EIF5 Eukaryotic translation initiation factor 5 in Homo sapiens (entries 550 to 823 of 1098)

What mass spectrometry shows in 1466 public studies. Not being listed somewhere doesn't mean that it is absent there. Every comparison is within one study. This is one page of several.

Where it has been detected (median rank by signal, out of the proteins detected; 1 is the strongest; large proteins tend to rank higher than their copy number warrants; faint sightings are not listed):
BJ fibroblasts; rank 850 of 2500 (1 study)
vertebra; rank 1300 of 5700 (1 study)
liver metastasis; rank 1400 of 7000 (1 study)
intervertebral disc; rank 640 of 1400 (1 study)
induced hepatocytes; rank 1300 of 5900 (1 study)
brainstem; rank 1100 of 4000 (1 study)
right atrium; rank 1200 of 5200 (2 studies, 1100 to 1400)
BEAS-2B cells; rank 1200 of 5100 (2 studies, 930 to 1500)
mesenchymal stem cells; rank 1200 of 4800 (4 studies, 720 to 1400)
tumor interstitial fluid; rank 820 of 2200 (1 study)
hepatocyte spheroids; rank 980 of 3200 (3 studies, 960 to 1000)
NB1 cells; rank 1600 of 8300 (2 studies, 620 to 2500)
P12-ICHIKAWA cells; rank 1000 of 3300 (1 study)
exocrine pancreas parenchyma; rank 860 of 2500 (1 study)
NUGC cells; rank 820 of 2200 (1 study)
SEM cells; rank 1600 of 8100 (1 study)
blood platelets; rank 1100 of 3700 (2 studies, 640 to 1500)
iPSC-derived cortical neurons; rank 1300 of 5500 (2 studies, 970 to 1600)
peripheral blood AML blasts; rank 1300 of 5500 (1 study)
tumor-associated macrophages; rank 1200 of 4700 (2 studies, 910 to 1500)
left ventricle; rank 1200 of 5000 (5 studies, 1100 to 1300)
SK-HEP-1 cells; rank 1100 of 3600 (1 study)
patient-derived tumoroids; rank 1400 of 6600 (1 study)
lymphoblastoid cells; rank 1100 of 3600 (2 studies, 950 to 1200)
C-33 A cells; rank 650 of 1400 (1 study)
urinary bladder; rank 1200 of 4600 (1 study)
OMM2.5 cells; rank 1000 of 3400 (1 study)
cerebral cortex; rank 1300 of 5500 (5 studies, 790 to 1800)
SUP-T1 cells; rank 920 of 2700 (2 studies, 770 to 1100)
heart left ventricle; rank 1300 of 5500 (3 studies, 490 to 1400)
cardiac fibroblasts; rank 1000 of 3200 (2 studies, 880 to 1100)
iPSC-derived midbrain progenitor cells; rank 1500 of 6700 (1 study)
ovarian tumor; rank 1500 of 7300 (3 studies, 1100 to 1800)
valve interstitial cells; rank 1600 of 7600 (1 study)
granulosa cells; rank 1100 of 4000 (4 studies, 730 to 1300)
pancreatic ductal adenocarcinoma cells; rank 680 of 1400 (1 study)
naive B cells; rank 1000 of 3300 (2 studies, 930 to 1100)
SiHa cells; rank 680 of 1400 (1 study)
bile; rank 810 of 2000 (2 studies, 420 to 1200)
KARPAS-45 cells; rank 1000 of 3400 (1 study)
stratum corneum; rank 1100 of 3500 (1 study)
oocytes; rank 800 of 1900 (1 study)
adrenal medulla; rank 900 of 2400 (1 study)
liver; rank 1300 of 4700 (20 studies, middle half 1000 to 1500)
induced regulatory T cells; rank 1100 of 3500 (1 study)
cortical plate; rank 930 of 2600 (1 study)
brain; rank 1200 of 4500 (4 studies, 720 to 1400)
RCC4 cells; rank 1500 of 6300 (1 study)
iPSC-derived macrophages; rank 1200 of 4500 (4 studies, 800 to 2800)
CD4+ CAR-T cells; rank 1300 of 5100 (1 study)
transplanted colon organoids; rank 1300 of 4700 (1 study)
prefrontal cortex; rank 1300 of 5100 (2 studies, 1100 to 1600)
myoblasts; rank 960 of 2700 (2 studies, 690 to 1200)
lateral ganglionic eminence; rank 520 of 770 (1 study)
Tig120 fibroblasts; rank 1100 of 3500 (1 study)
embryo; rank 640 of 1200 (1 study)
KCNR cells; rank 1700 of 8700 (1 study)
differentiated neural progenitor cells; rank 1400 of 5900 (1 study)
2-cell embryo; rank 1500 of 6100 (1 study)
T cells; rank 1100 of 3700 (7 studies, 500 to 1500)
hTERT-BJ-5ta fibroblasts; rank 900 of 2300 (1 study)
HSMM-C3 cells; rank 1200 of 4100 (1 study)
colon organoids; rank 1100 of 3300 (3 studies, 790 to 1500)
white matter; rank 950 of 2500 (4 studies, 720 to 1200)
Mast97 cells; rank 1800 of 8700 (1 study)
left atrial appendage; rank 890 of 2200 (1 study)
parietal cortex; rank 1200 of 3700 (1 study)
colon; rank 1200 of 4300 (9 studies, middle half 1100 to 1300)
carotid artery; rank 880 of 2200 (1 study)
lung tumor; rank 1300 of 4700 (5 studies, 1000 to 1700)
soleus muscle; rank 1300 of 4700 (2 studies, 820 to 1800)
CaOV3 cells; rank 1400 of 5000 (1 study)
ChiPS4 cells; rank 1200 of 3900 (1 study)
left atrium; rank 1400 of 5300 (1 study)
Capan-2 cells; rank 950 of 2400 (3 studies, 660 to 1000)
Purkinje cells; rank 1100 of 3400 (1 study)
thyroid gland; rank 1200 of 4100 (2 studies, 1200 to 1300)
esophageal epithelium; rank 970 of 2500 (1 study)
pancreatic tumor epithelium; rank 1100 of 3200 (1 study)
hippocampus; rank 1300 of 4200 (3 studies, 1100 to 2400)
CD8+ T cells; rank 1000 of 2600 (3 studies, 570 to 1300)
ovarian carcinoma; rank 1300 of 4400 (1 study)
motor cortex; rank 1100 of 3000 (1 study)
prostate tumor xenograft; rank 760 of 1500 (1 study)
SK-N-SH cells; rank 1100 of 3300 (1 study)
left ventricle myocardium; rank 1000 of 2700 (1 study)
MUTZ-3 cells; rank 1300 of 4200 (1 study)
2102Ep cells; rank 1100 of 3200 (1 study)
HepaRG cells; rank 920 of 2200 (3 studies, 540 to 1100)
brainstem organoids; rank 1100 of 3000 (1 study)
sperm; rank 1400 of 5000 (4 studies, 900 to 2600)
bronchial epithelial cells; rank 1200 of 3700 (3 studies, 1100 to 2000)
H226 cells; rank 1100 of 3100 (1 study)
pancreatic β-like cell spheroids; rank 970 of 2400 (1 study)
jejunal mucosa; rank 1600 of 6400 (1 study)
HK-2 cells; rank 1400 of 4600 (2 studies, 660 to 2100)
CD34+ bone marrow cells; rank 1300 of 4100 (1 study)
glioblastoma stem cells; rank 1100 of 2900 (2 studies, 770 to 1400)
ACH-3P cells; rank 1000 of 2600 (1 study)
jejunal enteroids; rank 1700 of 6700 (1 study)
B cells; rank 1100 of 2900 (3 studies, 1100 to 1400)
cardiac organoids; rank 1500 of 5200 (2 studies, 1400 to 1500)
VM-Cub-1 cells; rank 1000 of 2400 (1 study)
DKFZ-BT66 cells; rank 1500 of 5700 (1 study)
hCMEC/D3 cells; rank 1500 of 5500 (2 studies, 1100 to 1900)
astrocytes (Homo sapiens with Severe acute respiratory syndrome coronavirus 2); rank 1500 of 5600 (1 study)
Hs 766T cells; rank 1000 of 2400 (2 studies, 880 to 1100)
gingival crevicular fluid (Homo sapiens with microbial community); rank 1000 of 2500 (1 study)
vertebra bone marrow; rank 1500 of 5400 (1 study)
oral squamous cell carcinoma tissue; rank 850 of 1700 (1 study)
paraganglioma; rank 1200 of 3500 (1 study)
breast tumor; rank 1300 of 4100 (7 studies, 660 to 1600)
amnion; rank 950 of 2100 (1 study)
HFE cells; rank 850 of 1700 (1 study)
placenta; rank 940 of 2100 (2 studies, 920 to 970)
B-ALL cells; rank 890 of 1800 (1 study)
colorectal tumor; rank 1300 of 4000 (5 studies, 590 to 1700)
rectal cancer; rank 1300 of 4000 (1 study)
perirhinal cortex; rank 1500 of 4900 (1 study)
HFE145 cells; rank 1000 of 2400 (1 study)
jejunal enterocytes; rank 1700 of 6200 (1 study)
occipital cortex; rank 1300 of 3800 (1 study)
brown adipocytes; rank 1200 of 3100 (1 study)
NCI-H292 cells; rank 960 of 2000 (1 study)
H292 cells; rank 870 of 1700 (1 study)
monocyte-derived macrophages; rank 1300 of 3900 (10 studies, middle half 820 to 1500)
lung; rank 1200 of 3400 (9 studies, middle half 1000 to 1600)
CD3+ T cells; rank 1200 of 3100 (1 study)
urine; rank 1100 of 2500 (2 studies, 580 to 1500)
hepatocytes; rank 1300 of 3500 (7 studies, 1000 to 1600)
honeycomb cyst airway; rank 1300 of 3500 (1 study)
thymus; rank 1200 of 3100 (1 study)
ovary; rank 1300 of 3600 (2 studies)
infrarenal aorta; rank 1000 of 2300 (1 study)
KURAMOCHI cells; rank 1500 of 5100 (1 study)
CD8+ T cell clones; rank 1200 of 2800 (1 study)
anus; rank 1100 of 2600 (1 study)
IMR-32 cells; rank 1200 of 3200 (1 study)
myotubes; rank 1100 of 2500 (3 studies, 760 to 1500)
breast; rank 1400 of 4200 (4 studies, 1100 to 1600)
pancreatic stellate cells; rank 1100 of 2600 (2 studies, 410 to 1800)
olfactory neuroepithelial cells; rank 1200 of 2900 (1 study)
skin; rank 1300 of 3400 (11 studies, middle half 1000 to 1600)
92-1 cells; rank 1200 of 2900 (1 study)
UPMM3 cells; rank 1200 of 3200 (1 study)
astrocytes (Homo sapiens with Human immunodeficiency virus 1 with Severe acute respiratory syndrome coronavirus 2); rank 1600 of 5600 (1 study)
podocytes; rank 1100 of 2700 (2 studies, 710 to 1600)
skeletal muscle; rank 1000 of 2100 (16 studies, middle half 860 to 1100)
SCC-25 cells; rank 1300 of 3300 (1 study)
iPSC-derived neural stem cells (Homo sapiens with Dengue virus); rank 870 of 1500 (1 study)
iPSC-derived neural stem cells; rank 870 of 1500 (1 study)
monocytes (Homo sapiens with Zika virus); rank 1200 of 2800 (1 study)
pelvis; rank 1700 of 5400 (1 study)
Huh7 cells (Homo sapiens with Zika virus); rank 960 of 1800 (1 study)
heart; rank 1300 of 3500 (4 studies, 700 to 1600)
iPSC-derived astrocytes; rank 1900 of 6800 (4 studies, 840 to 3700)
ileum; rank 1300 of 3500 (1 study)
N/TERT-1 keratinocytes; rank 1900 of 6900 (1 study)
hepatic progenitor cells; rank 1300 of 3400 (1 study)
medulla oblongata; rank 1200 of 2900 (1 study)
nasal epithelium ALI culture; rank 1500 of 4300 (1 study)
tonsil; rank 1400 of 3600 (2 studies, 920 to 1800)
pleura; rank 1700 of 5500 (1 study)
right ventricle myocardium; rank 1200 of 2600 (1 study)
WM-266-4 cells; rank 1100 of 2500 (1 study)
myoblasts (Homo sapiens with Zika virus); rank 1300 of 3300 (1 study)
prostate; rank 1200 of 2500 (3 studies, 790 to 1200)
IMR-90 cells; rank 2000 of 7500 (1 study)
cardiac microtissue; rank 1300 of 3300 (1 study)
sonicate fluid; rank 1200 of 2700 (1 study)
Huh7 cells (Homo sapiens with Poliovirus); rank 980 of 1800 (1 study)
skull; rank 1700 of 5100 (1 study)
H1944 cells; rank 1200 of 2700 (1 study)
metastatic tumor; rank 1100 of 2100 (1 study)
alveolar type 2 epithelial cells; rank 1200 of 2600 (1 study)
nasal epithelium ALI culture (Homo sapiens with Severe acute respiratory syndrome coronavirus 2); rank 1500 of 4300 (1 study)
iPSC-derived neural stem cells (Homo sapiens with Zika virus); rank 910 of 1500 (1 study)
carotid atherosclerotic plaque; rank 1600 of 4400 (1 study)
craniopharyngioma; rank 1400 of 3600 (1 study)
conventional CD4+ T cells; rank 1300 of 3000 (1 study)
skin-derived mast cells; rank 1500 of 4100 (1 study)
chronic lymphocytic leukemia cells; rank 1500 of 3800 (3 studies, 590 to 1800)
high-grade glioma; rank 1400 of 3500 (2 studies, 1200 to 1600)
monocytes; rank 1300 of 2900 (4 studies, 980 to 1400)
frontal cortex; rank 1500 of 3900 (4 studies, 890 to 2100)
pancreatic tumor stroma; rank 1100 of 1900 (1 study)
MKN45 cells; rank 1200 of 2400 (1 study)
NBL-S cells; rank 1500 of 3900 (1 study)
regulatory T cells; rank 1300 of 3100 (1 study)
pelvis bone marrow; rank 1800 of 5500 (1 study)
neutrophils; rank 1300 of 3000 (4 studies, 870 to 1600)
internal thoracic artery endothelial cells; rank 1300 of 3000 (1 study)
glioblastoma primary cells; rank 1400 of 3200 (1 study)
bronchial epithelial cells (Homo sapiens with Severe acute respiratory syndrome coronavirus 2); rank 1800 of 5400 (1 study)
HGEK-16 gingival keratinocytes (Homo sapiens with Aggregatibacter actinomycetemcomitans); rank 1400 of 3300 (1 study)
olfactory bulb; rank 1300 of 3000 (2 studies, 1300 to 1400)
RH36 cells; rank 1600 of 4300 (1 study)
diffuse intrinsic pontine glioma cells; rank 1200 of 2600 (1 study)
interventricular septum; rank 1800 of 5400 (1 study)
decidua; rank 1100 of 1900 (1 study)
bone marrow; rank 1500 of 3800 (2 studies, 1200 to 1900)
colon mucosa; rank 1500 of 3700 (4 studies, 1200 to 1800)
colon submucosa/wall; rank 1400 of 3000 (1 study)
pancreatic stroma; rank 1800 of 5300 (1 study)
gastric tumor tissue immune cells; rank 1000 of 1600 (1 study)
circulating osteoprogenitor cells; rank 1300 of 2900 (1 study)
temporal lobe; rank 1500 of 3800 (1 study)
amygdala; rank 1000 of 1700 (1 study)
OV231 cells; rank 2100 of 7200 (1 study)
frontal lobe; rank 1400 of 3000 (1 study)
neuroepithelial stem cells; rank 1400 of 3200 (1 study)
skeletal muscle myotubes; rank 1500 of 3400 (2 studies, 1300 to 1700)
HSC-6 cells; rank 1400 of 3200 (1 study)
olfactory mucosa; rank 1500 of 3300 (1 study)
ReN-derived astrocytes; rank 1200 of 2300 (1 study)
subcutaneous adipose tissue; rank 1800 of 4800 (2 studies, 1200 to 2300)
fibroblasts (Homo sapiens with Human betaherpesvirus 5); rank 2100 of 6900 (1 study)
NUGC-4 cells; rank 1200 of 2300 (1 study)
muscle-tendon tissue; rank 1400 of 3000 (1 study)
thyroid; rank 1200 of 2200 (1 study)
epidermis; rank 1200 of 2200 (2 studies, 1100 to 1300)
monocyte-derived dendritic cells; rank 1200 of 2100 (1 study)
bronchial epithelial cells (Homo sapiens with Severe acute respiratory syndrome-related coronavirus); rank 1900 of 5400 (1 study)
ocular surface; rank 1000 of 1600 (1 study)
thoracic aorta; rank 2200 of 6800 (1 study)
cerebellum; rank 1600 of 3700 (5 studies, 1200 to 2100)
adipose tissue mast cells; rank 1400 of 3000 (1 study)
QH cells; rank 1600 of 3500 (1 study)
placental villi; rank 1500 of 3200 (1 study)
kidney cortex; rank 1500 of 3100 (3 studies, 470 to 1800)
femoral artery; rank 1600 of 3600 (1 study)
iris; rank 1400 of 2800 (1 study)
skull bone marrow; rank 1800 of 4300 (1 study)
placental villi (Homo sapiens with Zika virus); rank 1500 of 3200 (1 study)
LGG275 astrocytoma cells; rank 2000 of 5300 (1 study)
small airway; rank 1400 of 2600 (1 study)
HGEK-16 gingival keratinocytes (Homo sapiens with Aggregatibacter aphrophilus); rank 1600 of 3300 (1 study)
myocardium; rank 1500 of 2800 (1 study)
kidney; rank 1700 of 3900 (5 studies, 910 to 1800)
blood neutrophils; rank 1700 of 4000 (7 studies, 870 to 1900)
glioblastoma tumor; rank 1600 of 3100 (1 study)
ascending colon; rank 1300 of 2300 (1 study)
melanoma tumor; rank 1500 of 2700 (1 study)
premotor cortex; rank 1700 of 3700 (1 study)
skin mast cells; rank 1500 of 2900 (1 study)
platelets; rank 1700 of 3500 (4 studies, 1600 to 2100)
nasal mucosa; rank 1800 of 4000 (1 study)
C3A cells; rank 1700 of 3400 (1 study)
HFF cells infected with parasites (Toxoplasma gondii with Homo sapiens); rank 1900 of 4000 (1 study)
HGEK-16 gingival keratinocytes (Homo sapiens with Aggregatibacter aphrophilus with Aggregatibacter actinomycetemcomitans); rank 1700 of 3300 (1 study)
HGEK-16 gingival keratinocytes; rank 1700 of 3100 (1 study)
entorhinal cortex; rank 2100 of 4800 (1 study)
HCA2 fibroblasts; rank 1400 of 2000 (1 study)
NLF cells; rank 1800 of 3600 (1 study)
fibroblastic foci; rank 1600 of 2700 (1 study)
iPSC-derived cardioids; rank 2100 of 4600 (1 study)
epithelium overlying fibroblastic foci; rank 1600 of 2500 (1 study)
sputum; rank 1500 of 2200 (2 studies, 1100 to 1800)
umbilical cord blood; rank 1500 of 2200 (1 study)
CuFi-5 cells; rank 1900 of 3700 (1 study)
OMM2.3 cells; rank 1800 of 3300 (1 study)
hepatocyte-like cells; rank 1800 of 3300 (1 study)
thrombus; rank 1600 of 2300 (1 study)
proximal tubular epithelial cells; rank 2600 of 6400 (1 study)
UPMM2 cells; rank 1800 of 3000 (1 study)
SW1710 cells; rank 1700 of 2500 (1 study)
cultured adipocytes; rank 2600 of 6000 (1 study)
right atrial appendage; rank 2100 of 3900 (1 study)
amniotic fluid cells; rank 1800 of 2700 (1 study)
temporal artery; rank 2200 of 4200 (1 study)
CA1 region of hippocampus; rank 2500 of 5300 (1 study)
macrophages; rank 2200 of 3600 (2 studies, 2100 to 2300)
occipital artery; rank 2400 of 4200 (1 study)
aortic valve; rank 2400 of 3800 (1 study)